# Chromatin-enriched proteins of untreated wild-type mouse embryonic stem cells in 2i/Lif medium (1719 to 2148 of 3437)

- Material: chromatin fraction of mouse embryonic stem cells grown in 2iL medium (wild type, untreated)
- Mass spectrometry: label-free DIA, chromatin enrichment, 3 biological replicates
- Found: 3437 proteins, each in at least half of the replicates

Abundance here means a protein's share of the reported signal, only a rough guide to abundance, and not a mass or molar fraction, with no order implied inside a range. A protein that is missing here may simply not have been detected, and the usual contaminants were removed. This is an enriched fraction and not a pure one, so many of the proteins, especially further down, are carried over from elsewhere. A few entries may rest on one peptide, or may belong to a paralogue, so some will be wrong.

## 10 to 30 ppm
2310022A10Rik; 5730507C01Rik; A630089N07Rik; Acads: known location: mitochondrion; Acly: known location: cytoplasm and cytosol; Acsf2: known location: mitochondrion; Actr2: known location: cytoplasm and cytoskeleton; Add1: known location: cytoplasm and cytoskeleton; Aff1: known location: nucleus; Afg3l1: known location: mitochondrion; Agk: known location: mitochondrion.
Ago2: known location: cytoplasm and p-body; Agrn: known location: synapse and cell membrane; Aifm1: known location: mitochondrion and cytoplasm; Aim2: known location: cytoplasm and inflammasome; Akap17b: known location: nucleus; Akap9: known location: Golgi and cytoplasm; Akr1b1: known location: cytoplasm; Alkbh5: known location: nucleus; Alyreffm8; Anapc1; Anapc10.
Anapc4: known location: nucleus; Ankrd17: known location: cytoplasm and nucleus; Anxa1: known location: nucleus and cytoplasm; Anxa6: known location: cytoplasm and melanosome; Ap2a1: known location: cell membrane and membrane; Ap2b1: known location: cell membrane and membrane; Arb2a: known location: nucleus and cytoplasm; Arcn1: known location: cytoplasm and Golgi; Arf4: known location: Golgi and membrane; Arhgap23; Arid1b: known location: nucleus.
Arid4a: known location: nucleus; Arl1: known location: Golgi and membrane; Arl8b: known location: late endosome membrane and lysosome; Arpc5: known location: cytoplasm and cytoskeleton; Arpc5l: known location: cytoplasm and cytoskeleton; Arrb2: known location: cytoplasm and nucleus; Asxl2: known location: nucleus; Atf7; Atn1: known location: cytoplasm and perinuclear region; Atp5po: known location: mitochondrion; Atp6v0a1: known location: cytoplasmic vesicle and clathrin-coated vesicle membrane.
Atxn10: known location: cytoplasm and perinuclear region; Atxn1l: known location: nucleus and cell projection; Bcas2: known location: nucleus and nucleolus; Bdh1: known location: mitochondrion; Bod1l: known location: chromosome; Bzw2: known location: cytoplasm; Cabin1; Cald1; Calm2: known location: cytoplasm and cytoskeleton; Cand2: known location: nucleus; Canx: known location: endoplasmic reticulum and mitochondrion.
Caprin1: known location: cytoplasm and cytoplasmic ribonucleoprotein granule; Carnmt1: known location: cytoplasm and cytosol; Cars1: known location: cytoplasm; Cbfa2t2: known location: nucleus; Cbx8: known location: nucleus and chromosome; Ccdc71l; Ccdc88c: known location: cytoplasm and cell junction; Cct5: known location: cytoplasm and cytoskeleton; Cd2bp2: known location: cytoplasm and nucleus; Cdc123: known location: cytoplasm; Cdc27: known location: nucleus and cytoplasm.
Cdkal1: known location: endoplasmic reticulum; Cdyl2: known location: nucleus; Cebpb: known location: nucleus and cytoplasm; Cep120: known location: cytoplasm and cytoskeleton; Cep250: known location: cytoplasm and perinuclear region; Cep63: known location: cytoplasm and cytoskeleton; Cep68: known location: cytoplasm and cytoskeleton; Cfl2: known location: nucleus and cytoplasm; Cgn: known location: cell junction and tight junction; Chaf1b: known location: nucleus and cytoplasm; Chd6: known location: nucleus and nucleoplasm.
Chmp7: known location: cytoplasm and nucleus; Chtop: known location: nucleus and nucleolus; Cir1: known location: nucleus and cytoplasm; Ckap2l: known location: cytoplasm and cytoskeleton; Cndp2: known location: cytoplasm; Cnot2; Cntrob: known location: cytoplasm and cytoskeleton; Cog2: known location: Golgi; Copb1: known location: cytoplasm and Golgi; Copb2: known location: cytoplasm and cytosol; Coro1c: known location: cell membrane and cell projection.
Cpap: known location: cytoplasm and cytoskeleton; Cpne1: known location: nucleus and cytoplasm; Crocc: known location: cytoplasm and cytoskeleton; Cryaa: known location: cytoplasm and nucleus; Cs: known location: mitochondrion; Ctps1: known location: cytoplasm and cytosol; Cyfip1: known location: cytoplasm and perinuclear region; Dapk1; Dcaf1: known location: cytoplasm and nucleus; Dcaf17: known location: membrane and nucleus; Dhcr24: known location: endoplasmic reticulum and Golgi.
Dnajb1: known location: cytoplasm and nucleus; Dnajb11: known location: endoplasmic reticulum; Dnajc11: known location: mitochondrion; Dnajc13; Dnajc17: known location: cytoplasm and nucleus; Dnd1: known location: nucleus and cytoplasm; Dock7: known location: cell projection and axon; Dpm1: known location: endoplasmic reticulum; DSCC1: known location: nucleus; Dstn; E2f6: known location: nucleus.
Eef1b; Eef1d: known location: nucleus; Eefsec: known location: cytoplasm and nucleus; Eif2a; Eif2b4: known location: cytoplasm and cytosol; Eif3e: known location: cytoplasm and nucleus; Eif3f: known location: cytoplasm; Eif3k: known location: nucleus and cytoplasm; Eif5: known location: cytoplasm; Eloa: known location: nucleus; Eprs1: known location: cytoplasm and cytosol.
Erlin2: known location: endoplasmic reticulum; Espl1: known location: cytoplasm and nucleus; Etaa1: known location: nucleus; Etfa: known location: mitochondrion; Etv6: known location: nucleus; Exosc1: known location: nucleus and nucleolus; Exosc7: known location: nucleus and nucleolus; Ezh1: known location: nucleus; Faf1: known location: nucleus; Faf2: known location: cytoplasm and lipid droplet; Fam111a: known location: nucleus and chromosome.
Fam169a: known location: nucleus; Fanca: known location: nucleus and cytoplasm; Fbxo11: known location: nucleus and chromosome; Fkbp1a: known location: cytoplasm and cytosol; Fkbp4: known location: cytoplasm and cytosol; Flii: known location: nucleus and cytoplasm; Flot2: known location: cell membrane and membrane; Foxk2: known location: nucleus and cytoplasm; Fra10ac1: known location: nucleus; Fxr2: known location: cytoplasm and cytoplasmic ribonucleoprotein granule; G2e3: known location: nucleus and nucleolus.
G6pdx: known location: cytoplasm and cytosol; Galk1; Galnt2: known location: Golgi and secreted; Ganab: known location: endoplasmic reticulum and Golgi; Gars1: known location: cytoplasm and mitochondrion; Gfm2: known location: mitochondrion; Ghitm: known location: mitochondrion; Gjb3: known location: cell membrane and cell junction; Gjc1: known location: cell membrane and cell junction; Glipr2: known location: Golgi; Glrx3: known location: cytoplasm and cytosol.
Gm10324; Gm14325; Gm7072; Gmcl1: known location: nucleus; Gpatch1; Gpd2: known location: mitochondrion; Grb10: known location: cytoplasm; Gtf2b: known location: nucleus and chromosome; Gtf2f2: known location: nucleus; Gtf2h2: known location: nucleus; Gys1.
Haus5: known location: cytoplasm and cytoskeleton; Haus6; Hdac3: known location: nucleus and chromosome; Hdac6: known location: cytoplasm and cytoskeleton; Heatr3; Herc4: known location: cytoplasm and cytosol; Hint2: known location: mitochondrion; Hmgb3: known location: nucleus and chromosome; Hoxc13: known location: nucleus; Hsd17b10: known location: mitochondrion; Hspbp1.
Ice1: known location: nucleus and cajal body; Ide: known location: cytoplasm and cytosol; Idh1: known location: cytoplasm and cytosol; Idh3a: known location: mitochondrion; Ing2: known location: nucleus; Ino80b: known location: nucleus and nucleolus; Ints9: known location: nucleus and cytoplasm; Kank2: known location: cytoplasm and mitochondrion; Kat5: known location: nucleus and chromosome; Kdm3a: known location: cytoplasm and nucleus; Kdm4a: known location: nucleus.
Kdm4c: known location: nucleus; Kdm5c: known location: nucleus; Kif18a: known location: cell projection and ruffle; Klf4: known location: nucleus and cytoplasm; Kmt5b: known location: nucleus and chromosome; Kmt5c: known location: nucleus and chromosome; Kpna4: known location: cytoplasm and nucleus; Krt7; Lama1: known location: secreted and extracellular space; Lamc1: known location: secreted and extracellular space; Larp1: known location: cytoplasm and cytoplasmic granule.
Lemd3: known location: nucleus; Lman2: known location: Golgi; Ltn1: known location: cytoplasm and cytosol; Mafa: known location: nucleus; Map1b: known location: cytoplasm and cytoskeleton; Map4: known location: cytoplasm and cytoskeleton; Mapk4: known location: cytoplasm and nucleus; Maz; Mbd4: known location: nucleus; Mbip: known location: nucleus and cytoplasm; Med23: known location: nucleus.
Mitf: known location: nucleus and cytoplasm; Mms19: known location: nucleus and cytoplasm; Morc1: known location: nucleus; Morc3: known location: nucleus and nucleoplasm; Mpdu1: known location: membrane; Mrgbp: known location: nucleus; Mrm3: known location: mitochondrion; Mrpl15: known location: mitochondrion; Mrpl4: known location: mitochondrion; Mrpl47: known location: mitochondrion; Msantd2.
Msi2: known location: cytoplasm; Msto1: known location: mitochondrion and cytoplasm; Mthfd1l: known location: mitochondrion; Mynn: known location: nucleus; Myo1e: known location: cytoplasm and cell junction; Myo9b: known location: cytoplasm and cell cortex; Nasp: known location: cytoplasm and nucleus; Ncapg; Ncaph: known location: nucleus and cytoplasm; Ncaph2: known location: nucleus; Nexmif: known location: nucleus and cytoplasm.
Nf2: known location: cell membrane and cell projection; Nfat5: known location: nucleus and cytoplasm; Nfrkb: known location: nucleus; Nipsnap1: known location: mitochondrion; Nkapd1; Nmt2: known location: cytoplasm and membrane; Nom1: known location: nucleus and nucleolus; Npepps: known location: cytoplasm and cytosol; Nras: known location: cell membrane and Golgi; Nsl1: known location: nucleus and chromosome; Nt5dc2.
Ntmt1: known location: nucleus; Nudcd2: known location: chromosome and centromere; Nudt21: known location: nucleus and cytoplasm; Oat: known location: mitochondrion; Odf2: known location: cytoplasm and cytoskeleton; Otud4: known location: cytoplasm and nucleus; Pafah1b1: known location: cytoplasm and cytoskeleton; Paics; Pbx2: known location: nucleus; Pcf11: known location: nucleus; Pck2: known location: mitochondrion.
Pcsk6; Pdk3: known location: mitochondrion; Phf10: known location: nucleus; Phf6: known location: nucleus and nucleolus; Pip4k2b: known location: endoplasmic reticulum and cell membrane; Plcb4; Plekhf1: known location: nucleus and cytoplasm; Plin3: known location: lipid droplet and endosome membrane; Pmf1: known location: nucleus and chromosome; Pmpca: known location: mitochondrion; Pms1.
Pnpla6: known location: endoplasmic reticulum; Pof1b: known location: cell junction and tight junction; Pole2: known location: nucleus; Pole3: known location: nucleus; Polr3c: known location: nucleus; Polr3f: known location: nucleus; Polrmt: known location: mitochondrion; Por: known location: endoplasmic reticulum; Pou2f3: known location: nucleus; Ppa1: known location: cytoplasm; Ppat.
Ppp1r18: known location: cytoplasm and cytoskeleton; Ppp1r7: known location: nucleus; Ppp1r9a; Prep: known location: cytoplasm; Prkacb: known location: cytoplasm and cell membrane; Prkar1a: known location: cell membrane; Proser1; Prpf38b: known location: nucleus; Prph: known location: cytoplasm and cytoskeleton; Prps1; Prr12: known location: nucleus and postsynaptic density.
Psat1; Psma3: known location: cytoplasm and nucleus; Psma5: known location: cytoplasm and nucleus; Psma6: known location: cytoplasm and nucleus; Psma7: known location: cytoplasm and nucleus; Psmb6: known location: cytoplasm and nucleus; Psmb7: known location: cytoplasm and nucleus; Psmc1: known location: cytoplasm and nucleus; Psmc6: known location: cytoplasm and nucleus; Psmd1; Psmd11.
Psmd7; Ptbp2: known location: nucleus; Ptms; Pus1: known location: nucleus and cytoplasm; Pym1: known location: cytoplasm and nucleus; Q3U6N9 (UPF0488 protein C8orf33 homolog); Q8K2W9 (Uncharacterized protein C14orf93 homolog): known location: secreted; Qars1: known location: cytoplasm and cytosol; Rab11b: known location: recycling endosome membrane and cytoplasmic vesicle; Rab9a: known location: cell membrane and endoplasmic reticulum; Ranbp1.
Rarg: known location: nucleus and cytoplasm; Rars1: known location: cytoplasm and cytosol; Rbm12b2; Rhot1: known location: mitochondrion; Riok2: known location: cytoplasm; Riox2: known location: nucleus and nucleolus; Rlim: known location: nucleus; Rnh1: known location: cytoplasm and nucleus; Rnmt: known location: nucleus; Rpa2: known location: nucleus and pml body; Rpn2: known location: endoplasmic reticulum.
Rprd1a: known location: nucleus; Rprd2; Rps26: known location: cytoplasm and cytosol; Rrm1: known location: cytoplasm; Rsrc2; Rybp: known location: nucleus and cytoplasm; S100pbp: known location: nucleus; Sars1: known location: cytoplasm and nucleus; Satb2: known location: nucleus; Sdha: known location: mitochondrion; Septin10: known location: cytoplasm and cytoskeleton.
Septin9: known location: cytoplasm and cytoskeleton; Setdb1: known location: nucleus and chromosome; Shroom2: known location: apical cell membrane and cell junction; Slc25a13: known location: mitochondrion; Slc25a22: known location: mitochondrion; Slf2: known location: nucleus and pml body; Slu7: known location: nucleus and cytoplasm; Smarcc2: known location: nucleus; Smg7: known location: cytoplasm and nucleus; Snap29: known location: cytoplasm and Golgi; Snapc4: known location: nucleus.
Sp1: known location: nucleus and cytoplasm; Spice1: known location: cytoplasm and cytoskeleton; Spop: known location: nucleus; Ssr1: known location: endoplasmic reticulum; St13: known location: cytoplasm; Stk35: known location: nucleus and nucleolus; Stxbp2; Styxl2: known location: cytoplasm and myofibril; Sugp1: known location: nucleus; Sugp2: known location: nucleus; Supt4h1a/Supt4h1b: known location: nucleus.
Suv39h1: known location: nucleus and nucleoplasm; Tada3: known location: nucleus; Taf1: known location: nucleus; Taf11: known location: nucleus; Taf2: known location: nucleus; Taf8: known location: nucleus and cytoplasm; Taf9: known location: nucleus; Tarbp2: known location: cytoplasm and perinuclear region; Tars1: known location: cytoplasm; Tbc1d10b: known location: cytoplasm; Tbl1xr1: known location: nucleus.
Tent2: known location: cytoplasm and nucleus; Terf2ip: known location: nucleus and cytoplasm; Tfap4; Tfcp2: known location: nucleus; Tfpt: known location: nucleus; Tgif1/Tgif2: known location: nucleus; Timm23: known location: mitochondrion; Timm50: known location: mitochondrion; Tln1: known location: cell projection and ruffle membrane; Tmem160: known location: mitochondrion; Tmod3: known location: cytoplasm and cytoskeleton.
Tnfrsf22; Tns1: known location: cell surface and cell junction; Tns3: known location: cell junction and focal adhesion; Toe1: known location: nucleus and nucleolus; Top3a: known location: mitochondrion; Tox4: known location: nucleus and chromosome; Tprn: known location: cell projection and stereocilium; Traf6: known location: cytoplasm and cell cortex; Traip: known location: nucleus and nucleoplasm; Trim39: known location: cytoplasm and cytosol; Trnt1: known location: mitochondrion and cytoplasm.
Ttc14; Tubgcp4: known location: cytoplasm and cytoskeleton; Txndc5: known location: endoplasmic reticulum; Uba2: known location: cytoplasm and nucleus; Ubxn1: known location: cytoplasm; Ugdh; Ugt2b17/Ugt2a2/Ugt2a1/…: known location: endoplasmic reticulum; Uimc1: known location: nucleus; Ulk1: known location: cytoplasm and cytosol; Upf3b; Upp1.
Uqcrc1: known location: mitochondrion; Usp3: known location: nucleus and cytoplasm; Usp42; Usp9x: known location: cytoplasm and cytosol; Vps26a: known location: cytoplasm and endosome membrane; Vps35: known location: cytoplasm and membrane; Wdr62: known location: nucleus and cytoplasm; Wdr77: known location: nucleus and cytoplasm; Wdr83: known location: cytoplasm and lysosome; Wdr90: known location: cytoplasm and cytoskeleton; Wrnip1: known location: nucleus and cytoplasm.
Xpo1: known location: cytoplasm and nucleus; Ybx3: known location: cytoplasm and nucleus; Zbtb11: known location: nucleus and nucleolus; Zbtb17: known location: nucleus; Zbtb2; Zbtb38; Zbtb39; Zbtb45: known location: nucleus; Zfhx3: known location: nucleus and cytoplasm; Zfp229; Zfp512b.
Zfp57: known location: nucleus; Zfp62: known location: nucleus; Zfp976; Zfp998; Zkscan3: known location: nucleus and cytoplasm; Zmym2: known location: nucleus; Znf24: known location: nucleus; Znf318: known location: nucleus; Znf346: known location: nucleus and nucleolus; Znf507: known location: nucleus; Znf711: known location: nucleus.
Zranb2: known location: nucleus.